== Sall1, Sal-like protein 1 in Mus musculus ==

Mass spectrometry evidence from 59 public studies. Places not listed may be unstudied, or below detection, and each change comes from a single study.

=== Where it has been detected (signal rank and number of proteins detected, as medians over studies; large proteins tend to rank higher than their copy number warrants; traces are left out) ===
* posterior presomitic mesoderm | no. 1400 of 7400 (1 study)
* anterior presomitic mesoderm | no. 1400 of 7500 (1 study)
* somites | no. 1600 of 7500 (1 study)
* microglia | no. 1500 of 6300 (7 studies, 1100 to 3100)
* neural stem cells | no. 1900 of 6000 (2 studies, 1800 to 2000)
* pluripotent stem cells | no. 2100 of 7000 (1 study)
* retinal progenitor cells | no. 1800 of 4700 (1 study)
* embryonic stem cells | no. 2300 of 5000 (21 studies, middle half 2000 to 3000)
* embryo | no. 2600 of 5700 (1 study)
* inhibitory forebrain neurons | no. 2300 of 3800 (1 study)
* neocortex | no. 2800 of 5100 (1 study)
* hepatoma cells | no. 3700 of 8600 (1 study)
* Hepa 1-6 cells | no. 3500 of 7800 (1 study)
* gastruloids | no. 2900 of 5000 (1 study)
* head | no. 3500 of 5800 (1 study)
* CGR8 cells | no. 4100 of 6000 (1 study)
* cultured microglia | no. 4400 of 7000 (1 study)
* BV-2 cells | no. 4900 of 8100 (1 study)
* forebrain | no. 4700 of 7600 (1 study)

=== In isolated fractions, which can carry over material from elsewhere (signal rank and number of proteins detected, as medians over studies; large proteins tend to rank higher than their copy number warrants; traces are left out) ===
* pluripotent stem cells, chromatin | no. 460 of 5600 (1 study)
* embryonic stem cells, chromatin | no. 440 of 3500 (5 studies, 260 to 730)
* embryonic stem cells, mitotic chromosomes | no. 460 of 3100 (1 study)
* embryonic stem cells, nuclear extract | no. 590 of 3200 (2 studies, 420 to 750)
* embryonic stem cells, nucleus | no. 740 of 4900 (2 studies, 200 to 1300)
* early differentiated embryonic stem cells, chromatin | no. 1200 of 4200 (1 study)

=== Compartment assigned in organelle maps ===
* nuclear chromatin | E14TG2a cells
* chromatin | E14TG2a cells

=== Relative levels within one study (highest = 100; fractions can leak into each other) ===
* fractions of neural stem cells: nucleus 100, whole 26, cytosol 2

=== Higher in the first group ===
* mouse embryonic stem cells (E14TG2a) differentiated towards epiblast-like cells; 48 h of epiblast-like cell induction vs untreated: 1.8× (n=4)
* mouse E14Tg2a embryonic stem cells; epiblast-like stem cells (72 h) vs 2iL ground state: 1.6× (n=3)
* mouse embryonic stem cell-derived gastruloids; 48 h vs 0 h: 2.1× (n=3)
* mouse embryonic stem cell-derived gastruloids; 72 h vs 0 h: 1.9× (n=3)
* mouse embryonic stem cell-derived gastruloids; 120 h vs 0 h: 1.9× (n=3)
* liver of mice; CDAHFD vs regular chow: quantified only in CDAHFD (n=6)

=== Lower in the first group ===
* acutely isolated (CD11b MACS) microglia from mice; Cln3Δex7/8 homozygous vs control, at 12 months of age: 1.7× (n=4)
* neocortex lysate of CD-1 mice; E15.5 vs E14: 2.3× (n=3)
* primary hepatocytes isolated from liver of adult male C57BL/6NTac mice and 2D-cultured vs liver of adult male C57BL/6NTac mice; 24 h 2D culture of primary hepatocytes vs whole liver: quantified only in Liver (n=8)

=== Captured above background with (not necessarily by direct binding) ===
* anti-GFP pull-downs from nuclear extracts of mouse E14 embryonic stem cells; Mta2-GFP pull-down vs untagged control pull-down: 62× (n=3, technical repeats)
* anti-GFP pull-downs from nuclear extracts of mouse E14 embryonic stem cells; Mta2-GFP pull-down vs untagged control pull-down, both after Mbd3 deletion: 22× (n=3, technical repeats)
* anti-FLAG pull-downs from nuclear extracts of mouse E14 embryonic stem cells; Mta3-FLAG pull-down vs untagged control pull-down: 140× (n=3, technical repeats)
* anti-FLAG pull-downs from nuclear extracts of mouse E14 embryonic stem cells; Mta3-FLAG pull-down vs untagged control pull-down, both after Mbd3 deletion: 31× (n=3, technical repeats)
* streptavidin pull-downs of nuclear lysates from mouse embryonic stem cells expressing BASU-tagged constructs; MBD1 MBD reader-BASU pull-down vs nuclear BASU alone: 2.1× (n=4)
* streptavidin pull-downs from mouse embryonic stem cells stably expressing BirA* fusion proteins; BirA*-LSD1 pull-down vs BirA*-NLS, before retinoic acid: 2.3× (n=4)
* streptavidin pull-downs from mouse embryonic stem cells stably expressing BirA* fusion proteins; BirA*-LSD1 pull-down vs BirA*-NLS, retinoic acid for 24 h: 2.9× (n=4)
* streptavidin pull-downs from nuclear extracts of mouse embryonic stem cells; biotin-MBD2a pull-down vs control pull-down: 130× (n=3)
* anti-FLAG pull-downs from nuclear extracts of mouse embryonic stem cells; Flag-SUZ12-L pull-down vs untagged Suz12 knockout: quantified only in SUZ12-L rescue (n=3)
* anti-FLAG pull-downs from Hdac1/2 double-knockout mouse embryonic stem cells; wild-type HDAC1-Flag pull-down vs no-rescue control pull-down: quantified only in HDAC1 WT (n=4)
* anti-mAID pull-downs from nuclear extracts of mouse embryonic stem cells with endogenous BRD2-mAID-V5; BRD2 (anti-mAID) pull-down vs IgG control: 130× (n=3)
* anti-FLAG pull-downs from nuclear extract of mouse epiblast stem cells; MBD3-3xFLAG pull-down vs untagged control pull-down: quantified only in MBD3-FLAG (n=3)
* streptavidin pull-downs from mouse gastruloids expressing a p300 proximity-labelling fusion; biotin-labelled p300 proximity pull-down vs no-biotin control: 5× (n=3)
* anti-BMAL1, anti-CLOCK and control IgG chromatin pull-downs from crosslinked nuclear extracts of kidney of adult C57BL/6N mice; BMAL1 pull-down vs control IgG: quantified only in Kidney BMAL1 (n=4)
* chromatin immunoprecipitates from formaldehyde-crosslinked liver of C57BL/6N mice; BMAL1 pull-down vs IgG control, ZT7: quantified only in BMAL1 ZT7 (n=4)
* anti-BMAL1, anti-CLOCK and control IgG chromatin pull-downs from crosslinked nuclear extracts of liver of adult C57BL/6N mice; BMAL1 pull-down vs control IgG: quantified only in Liver BMAL1 (n=4)

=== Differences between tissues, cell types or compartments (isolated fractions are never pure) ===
* fractions of E14 mouse embryonic stem cells; nuclear extract vs cytosolic fraction: quantified only in Nuclear extract (n=2)
* mouse neural stem cells; nucleus vs whole cell input: 3.9× higher (n=4)
* mouse neural stem cells; nucleus vs cytosol: 60× higher (n=4)

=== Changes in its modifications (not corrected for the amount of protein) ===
* S587 phosphorylation (Q9ER74): mouse embryonic stem cells grown in SILAC medium; etoposide (0.5 µM, 4 h) vs untreated: 1.7× lower (n=2)
* S824 phosphorylation (Q9ER74): Erk1-knockout, Erk2-null mouse embryonic stem cells expressing analogue-sensitive Erk2 Q103A and inducible cRAF-ErT2; 1-NM-PP1 vs DMSO pretreatment, both with 4OHT induction: 2× higher (n=3)
* S835 phosphorylation (Q9ER74): Erk1-knockout, Erk2-null mouse embryonic stem cells expressing analogue-sensitive Erk2 Q103A and inducible cRAF-ErT2; 1-NM-PP1 vs DMSO pretreatment, both with 4OHT induction: 1.7× higher (n=3)
* S853 phosphorylation (Q9ER74): Erk1-knockout, Erk2-null mouse embryonic stem cells expressing analogue-sensitive Erk2 Q103A and inducible cRAF-ErT2; 1-NM-PP1 vs DMSO pretreatment, both with 4OHT induction: 1.4× higher (n=3)